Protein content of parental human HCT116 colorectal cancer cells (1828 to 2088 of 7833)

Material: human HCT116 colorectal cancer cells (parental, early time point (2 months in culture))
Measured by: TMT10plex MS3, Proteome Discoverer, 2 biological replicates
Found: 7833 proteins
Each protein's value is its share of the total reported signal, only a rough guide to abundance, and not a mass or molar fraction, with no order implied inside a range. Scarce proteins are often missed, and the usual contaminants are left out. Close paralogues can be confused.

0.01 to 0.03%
AASDHPPT
ACOT9
ACOX1
ADAM9
AFDN
AK1
AKAP8L
ALDH2
AP1M1
AP3S1
ARF5
ARGLU1
ARID2
ARID4B
ARL3
ARPC4
ASMTL
ATAD1
ATAD3B
ATL3
ATOX1
ATP1B1
ATP6V0D1
ATP6V1E1
BAG6
BCAS2
BICD2
BRAT1
CARMIL1
CCDC12
CCDC25
CDK2
CEP55
CERT1
CHAF1B
CHUK
CLPTM1
CMBL
CNN3
CNPY2
CNPY3
COG4
COPS5
COPS6
COPS7A
CRKL
CSTF2
CTCF
CTDP1
CTU2
CYB5B
CYP51A1
DARS2
DBR1
DCUN1D1
DHCR24
DNAJB4
DOCK1
DPM1
DPYSL2
ECI1
EDC3
EDRF1
EHD2
EHMT2
EIF4ENIF1
ELOC
EMC1
ENY2
ERCC2
ERCC3
EXOC7
EXOSC9
FAM114A2
FAM50A
FAM91A1
FANCD2
FARSA
FDFT1
FKBP10
FKBP3
FKBP8
GALNT2
GAR1
GBE1
GCC2
GET3
GNA11
GNPAT
GNPDA1
GORASP2
GTF3C4
GTPBP10
HNRNPH1
HSDL2
IMP4
INTS13
INTS4
IREB2
IRF2BP1
ITGAV
ITSN2
IWS1
KIF21A
KIN
LAMC1
LAS1L
LGALS3BP
LSM12
LSM14B
LUZP1
MAIP1
MAP2K1
MAP2K3
MED17
MID1
MMS19
MRM3
MRPL19
MRPL24
MRPL38
MRPL44
MRPL46
MRPL58
MRPS23
MRPS31
MRPS34
MRTFB
MVD
MYCBP
NAPRT
NBAS
NCBP2
NDUFS2
NDUFS3
NDUFS6
NDUFS8
NDUFV1
NEK9
NELFA
NELFE
NFKB1
NHERF2
NIP7
NIPSNAP2
NLE1
NOL6
NOM1
NOP53
NT5DC2
NUP54
OGFOD1
OGFR
ORC2
OXA1L
PAIP1
PBDC1
PDPR
PEPD
PGAM5
PHLDB2
PKP2
PMM2
POLR2E
PPCS
PPIE
PPIL2
PPIL3
PPP1R7
PPP2R2A
PRC1
PRKAA1
PRKAR2A
PRKCD
PRRC1
PSMG2
PSPH
PTPN2
QSER1
RAB11FIP1
RAB2A
RABL6
RBBP7
RBM27
RBMX
RDH11
RETSAT
RPF2
RPL22
RPL7L1
RPS27A
RRP15
RRP36
RTF2
RTKN
RTN4
S100A10
SAAL1
SACS
SCAF4
SCYL1
SEC23A
SEC62
SEPTIN10
SGPL1
SH3GLB2
SHMT1
SLC16A1
SLC25A10
SMG8
SMPD4
SNRPA
SNRPB2
SNRPC
SNX2
SNX27
SPTLC2
STAM
STEEP1
SUGP2
SUPV3L1
SWAP70
SYNRG
SYT1
TAF6
TBCE
TELO2
TIMELESS
TM9SF4
TMED2
TMEM33
TMF1
TPM2
TPM4
TRIM33
TRIM47
TRIOBP
TRIR
TUBG1
TWF1
UBE2S
UBE2Z
UBXN1
UBXN7
UPF2
USP11
USP24
UTP3
UTRN
VAC14
VPS18
WDR70
WDR74
WDR82
WNK1
XAB2
YTHDC2
ZC3H13
ZNF451
ZNHIT6
ZW10